Title: GFPT1 Glutamine--fructose-6-phosphate transaminase 1 in Canis lupus [J9P432]

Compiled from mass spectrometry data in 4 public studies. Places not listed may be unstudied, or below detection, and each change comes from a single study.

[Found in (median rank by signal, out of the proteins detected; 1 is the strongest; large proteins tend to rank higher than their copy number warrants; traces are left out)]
  SI-6 cells (Canis lupus familiaris with Influenza A virus) [rank 740 of 1300 (1 study)]
  MDCK cells (Canis lupus familiaris with Influenza A virus) [rank 770 of 1300 (1 study)]
  mammary tumor [rank 1000 of 2000 (1 study)]
  endothelial colony-forming cells [rank 2800 of 7200 (1 study)]

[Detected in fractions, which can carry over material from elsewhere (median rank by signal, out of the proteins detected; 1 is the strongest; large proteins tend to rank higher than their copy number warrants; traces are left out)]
  distal colon, mucus [rank 240 of 3600 (1 study)]
  proximal colon, mucus [rank 230 of 3200 (1 study)]
  cecum, mucus [rank 260 of 2700 (1 study)]
  ileum, mucus [rank 440 of 3100 (1 study)]
  jejunum, mucus [rank 660 of 3500 (1 study)]
  duodenum, mucus [rank 740 of 3300 (1 study)]